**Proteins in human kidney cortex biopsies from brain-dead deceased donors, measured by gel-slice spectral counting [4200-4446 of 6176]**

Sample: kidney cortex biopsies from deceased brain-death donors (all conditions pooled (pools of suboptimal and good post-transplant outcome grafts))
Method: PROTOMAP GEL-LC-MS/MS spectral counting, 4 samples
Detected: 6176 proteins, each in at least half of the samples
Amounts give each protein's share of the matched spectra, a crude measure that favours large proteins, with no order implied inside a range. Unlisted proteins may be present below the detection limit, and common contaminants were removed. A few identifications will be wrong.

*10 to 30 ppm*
gene,description
ABCD1,ATP-binding cassette sub-family D member 1
ADGRG1,Adhesion G-protein coupled receptor G1
AFG2B,ATPase family gene 2 protein homolog B
AFTPH,Aftiphilin
AGAP3,"Arf-GAP with GTPase, ANK repeat and PH domain-containing protein 3"
AGPAT2,1-acyl-sn-glycerol-3-phosphate acyltransferase beta
AGR2,Anterior gradient protein 2 homolog
ANKRD13A,Ankyrin repeat domain-containing protein 13A
ANKS1A,Ankyrin repeat and SAM domain-containing protein 1A
ARFIP2,Arfaptin-2
ARHGAP4,Rho GTPase-activating protein 4
ARL8A,ADP-ribosylation factor-like protein 8A
ASH2L,Set1/Ash2 histone methyltransferase complex subunit ASH2
ATE1,Arginyl-tRNA--protein transferase 1
ATP11C,Phospholipid-transporting ATPase IG
BABAM2,BRISC and BRCA1-A complex member 2
BACC1,BPTF-associated chromatin complex component 1
BARGIN,Bargin
BCL2L2,Bcl-2-like protein 2
BICC1,Protein bicaudal C homolog 1
BLOC1S4,Biogenesis of lysosome-related organelles complex 1 subunit 4
BNIP1,Vesicle transport protein SEC20
BOP1,Ribosome biogenesis protein BOP1
BRI3BP,BRI3-binding protein
BTAF1,TATA-binding protein-associated factor 172
BTN2A1,Butyrophilin subfamily 2 member A1
BYSL,Bystin
CAPN7,Calpain-7
CASP1,Caspase-1
CD248,Endosialin
CD2BP2,CD2 antigen cytoplasmic tail-binding protein 2
CDA,Cytidine deaminase
CDKN2AIPNL,CDKN2AIP N-terminal-like protein
CDKN2C,Cyclin-dependent kinase 4 inhibitor C
CELSR1,Cadherin EGF LAG seven-pass G-type receptor 1
CELSR2,Cadherin EGF LAG seven-pass G-type receptor 2
CHCHD5,Coiled-coil-helix-coiled-coil-helix domain-containing protein 5
CHMP4A,Charged multivesicular body protein 4a
CIAO2A,Cytosolic iron-sulfur assembly component 2A
CLEC11A,C-type lectin domain family 11 member A
CLRN3,Clarin-3
CLSTN1,Calsyntenin-1
CNOT10,CCR4-NOT transcription complex subunit 10
COMMD10,COMM domain-containing protein 10
CTDP1,RNA polymerase II subunit A C-terminal domain phosphatase
CTTNBP2NL,CTTNBP2 N-terminal-like protein
CUL7,Cullin-7
CYBC1,Cytochrome b-245 chaperone 1
DCAF1,DDB1- and CUL4-associated factor 1
DCDC2,Doublecortin domain-containing protein 2
DDX24,ATP-dependent RNA helicase DDX24
DDX60,Probable ATP-dependent RNA helicase DDX60
DHRS13,Dehydrogenase/reductase SDR family member 13
DIP2C,Disco-interacting protein 2 homolog C
DMAC2,Distal membrane-arm assembly complex protein 2
DMD,Dystrophin
DNAJB4,DnaJ homolog subfamily B member 4
DPH2,2-(3-amino-3-carboxypropyl)histidine synthase subunit 2
DRAP1,Dr1-associated corepressor
DYNLT1,Dynein light chain Tctex-type 1
EDC3,Enhancer of mRNA-decapping protein 3
EPS8L1,Epidermal growth factor receptor kinase substrate 8-like protein 1
ERCC2,General transcription and DNA repair factor IIH helicase subunit XPD
ESAM,Endothelial cell-selective adhesion molecule
EVL,Ena/VASP-like protein
EXOC3L4,Exocyst complex component 3-like protein 4
EXOSC10,Exosome complex component 10
EXOSC5,Exosome complex component RRP46
EXOSC6,Exosome complex component MTR3
FABP2,"Fatty acid-binding protein, intestinal"
FASTKD2,"FAST kinase domain-containing protein 2, mitochondrial"
FBXO21,F-box only protein 21
FEN1,Flap endonuclease 1
FGF2,Fibroblast growth factor 2
FHL3,Four and a half LIM domains protein 3
FHOD1,FH1/FH2 domain-containing protein 1
FIBP,Acidic fibroblast growth factor intracellular-binding protein
FKBP10,Peptidyl-prolyl cis-trans isomerase FKBP10
GAR1,H/ACA ribonucleoprotein complex subunit 1
GCLM,Glutamate--cysteine ligase regulatory subunit
GGA3,ADP-ribosylation factor-binding protein GGA3
GMFG,Glia maturation factor gamma
GNG7,Guanine nucleotide-binding protein G(I)/G(S)/G(O) subunit gamma-7
GNPAT,Dihydroxyacetone phosphate acyltransferase
GOLM2,Protein GOLM2
GOPC,Golgi-associated PDZ and coiled-coil motif-containing protein
GPAT2,"Glycerol-3-phosphate acyltransferase 2, mitochondrial"
GPT2,Alanine aminotransferase 2
H3C15,Histone H3.2
HCCS,Holocytochrome c-type synthase
HLA-DMB,"HLA class II histocompatibility antigen, DM beta chain"
HLA-DPA1,"HLA class II histocompatibility antigen, DP alpha 1 chain"
HMBS,Porphobilinogen deaminase
HOMER3,Homer protein homolog 3
HRC,Sarcoplasmic reticulum histidine-rich calcium-binding protein
IKBKB,Inhibitor of nuclear factor kappa-B kinase subunit beta
IMPACT,Protein IMPACT
INPP1,Inositol polyphosphate 1-phosphatase
INTS7,Integrator complex subunit 7
ITGA8,Integrin alpha-8
ITGAM,Integrin alpha-M
ITGB2,Integrin beta-2
ITM2B,Integral membrane protein 2B
KCTD10,BTB/POZ domain-containing adapter for CUL3-mediated RhoA degradation protein 3
KIF12,Kinesin-like protein KIF12
LDAH,Lipid droplet-associated hydrolase
LDB3,LIM domain-binding protein 3
LGALS8,Galectin-8
LMF1,Lipase maturation factor 1
MAN1B1,"Endoplasmic reticulum mannosyl-oligosaccharide 1,2-alpha-mannosidase"
MAPK9,Mitogen-activated protein kinase 9
MAPKAP1,Target of rapamycin complex 2 subunit MAPKAP1
MARK3,MAP/microtubule affinity-regulating kinase 3
MDN1,Midasin
METTL3,N(6)-adenosine-methyltransferase catalytic subunit METTL3
MFAP1,Microfibrillar-associated protein 1
MINK1,Misshapen-like kinase 1
MMP7,Matrilysin
MRPL30,Large ribosomal subunit protein uL30m
MST1,Hepatocyte growth factor-like protein
MTG1,Mitochondrial ribosome-associated GTPase 1
MTHFR,Methylenetetrahydrofolate reductase (NADPH)
MTMR9,Myotubularin-related protein 9
MYO7A,Unconventional myosin-VIIa
NAA35,"N-alpha-acetyltransferase 35, NatC auxiliary subunit"
NCAM1,Neural cell adhesion molecule 1
NDUFAF1,"Complex I intermediate-associated protein 30, mitochondrial"
NDUFAF6,"NADH dehydrogenase (ubiquinone) complex I, assembly factor 6"
NEDD4,E3 ubiquitin-protein ligase NEDD4
NOP10,H/ACA ribonucleoprotein complex subunit 3
NPHS2,Podocin
NTMT1,N-terminal Xaa-Pro-Lys N-methyltransferase 1
NUP133,Nuclear pore complex protein Nup133
NUP58,Nucleoporin p58/p45
OCRL,Inositol polyphosphate 5-phosphatase OCRL
OSBPL11,Oxysterol-binding protein-related protein 11
P4HA2,Prolyl 4-hydroxylase subunit alpha-2
PARN,Poly(A)-specific ribonuclease PARN
PCBD2,Pterin-4-alpha-carbinolamine dehydratase 2
PCLO,Protein piccolo
PDPK1,3-phosphoinositide-dependent protein kinase 1
PES1,Pescadillo homolog
PET100,"Protein PET100 homolog, mitochondrial"
PEX16,Peroxisomal membrane protein PEX16
PFDN4,Prefoldin subunit 4
PGGT1B,Geranylgeranyl transferase type-1 subunit beta
PIGK,GPI-anchor transamidase
PLCB1,"1-phosphatidylinositol 4,5-bisphosphate phosphodiesterase beta-1"
PLEKHO2,Pleckstrin homology domain-containing family O member 2
PLLP,Plasmolipin
PLRG1,Pleiotropic regulator 1
PLSCR3,Phospholipid scramblase 3
PLXND1,Plexin-D1
PM20D2,Xaa-Arg dipeptidase
PNO1,RNA-binding protein PNO1
POLG,DNA polymerase subunit gamma-1
POLR1A,DNA-directed RNA polymerase I subunit RPA1
POLR2C,DNA-directed RNA polymerase II subunit RPB3
PPFIBP2,Liprin-beta-2
PRAF2,PRA1 family protein 2
PROCR,Endothelial protein C receptor
PRX,Periaxin
PTPN13,Tyrosine-protein phosphatase non-receptor type 13
PTS,6-pyruvoyl tetrahydrobiopterin synthase
RAB3D,Ras-related protein Rab-3D
RAB43,Ras-related protein Rab-43
RAB4B,Ras-related protein Rab-4B
RABL6,Rab-like protein 6
RASA1,Ras GTPase-activating protein 1
RAVER1,Ribonucleoprotein PTB-binding 1
RBM12B,RNA-binding protein 12B
RBM28,RNA-binding protein 28
RBM39,RNA-binding protein 39
RBMS1,"RNA-binding motif, single-stranded-interacting protein 1"
RETREG2,Reticulophagy regulator 2
RETREG3,Reticulophagy regulator 3
RFT1,Man(5)GlcNAc(2)-PP-dolichol translocation protein RFT1
RICTOR,Rapamycin-insensitive companion of mTOR
RIT1,GTP-binding protein Rit1
RNF181,E3 ubiquitin-protein ligase RNF181
ROGDI,Protein rogdi homolog
RPF2,Ribosome production factor 2 homolog
RPS27L,Ribosomal protein eS27-like
RRS1,Ribosome biogenesis regulatory protein homolog
RSL24D1,Probable ribosome biogenesis protein RLP24
SDC2,Syndecan-2
SELENOS,Selenoprotein S
SH3KBP1,SH3 domain-containing kinase-binding protein 1
SH3YL1,SH3 domain-containing YSC84-like protein 1
SIN3A,Paired amphipathic helix protein Sin3a
SLC34A2,Sodium-dependent phosphate transport protein 2B
SLC6A12,Sodium- and chloride-dependent betaine transporter
SMAD4,Mothers against decapentaplegic homolog 4
SMAP,Small acidic protein
SMARCA2,SWI/SNF-related matrix-associated actin-dependent regulator of chromatin subfamily A member 2
SMG1,Serine/threonine-protein kinase SMG1
SMIM7,Small integral membrane protein 7
SMYD5,Protein-lysine N-trimethyltransferase SMYD5
SNAPIN,SNARE-associated protein Snapin
SPRYD7,SPRY domain-containing protein 7
SRR,Serine racemase
SSRP1,FACT complex subunit SSRP1
STARD7,"StAR-related lipid transfer protein 7, mitochondrial"
SUPT4H1,Transcription elongation factor SPT4
TBC1D22A,TBC1 domain family member 22A
TCF25,Ribosome quality control complex subunit TCF25
TEX264,Testis-expressed protein 264
TFCP2,Alpha-globin transcription factor CP2
THNSL2,Threonine synthase-like 2
THOC7,THO complex subunit 7
THTPA,Thiamine-triphosphatase
TIMM10B,Mitochondrial import inner membrane translocase subunit Tim10 B
TIMM8A,Mitochondrial import inner membrane translocase subunit Tim8 A
TLR3,Toll-like receptor 3
TM7SF2,Delta(14)-sterol reductase TM7SF2
TMED8,Protein TMED8
TMEM106B,Transmembrane protein 106B
TMEM223,Transmembrane protein 223
TMOD2,Tropomodulin-2
TMTC3,Protein O-mannosyl-transferase TMTC3
TMX3,Protein disulfide-isomerase TMX3
TNFAIP2,Tumor necrosis factor alpha-induced protein 2
TOR1A,Torsin-1A
TRAPPC11,Trafficking protein particle complex subunit 11
TRIM3,Tripartite motif-containing protein 3
TRIM38,E3 ubiquitin-protein ligase TRIM38
TRIR,Telomerase RNA component interacting RNase
TRMT61B,"tRNA (adenine(58)-N(1))-methyltransferase, mitochondrial"
TSPAN8,Tetraspanin-8
TUSC2,Tumor suppressor candidate 2
UBQLN1,Ubiquilin-1
UCK1,Uridine-cytidine kinase 1
UEVLD,Ubiquitin-conjugating enzyme E2 variant 3
UNG,Uracil-DNA glycosylase
VIPAS39,Spermatogenesis-defective protein 39 homolog
VKORC1L1,Vitamin K epoxide reductase complex subunit 1-like protein 1
WDPCP,WD repeat-containing and planar cell polarity effector protein fritz homolog
WDR18,WD repeat-containing protein 18
WDR26,WD repeat-containing protein 26
WDR43,WD repeat-containing protein 43
WDR59,GATOR2 complex protein WDR59
WTAP,Pre-mRNA-splicing regulator WTAP
WWOX,WW domain-containing oxidoreductase
ZBTB8OS,Protein archease
ZC3HAV1L,Zinc finger CCCH-type antiviral protein 1-like
ZGPAT,Zinc finger CCCH-type with G patch domain-containing protein
ZMAT2,Zinc finger matrin-type protein 2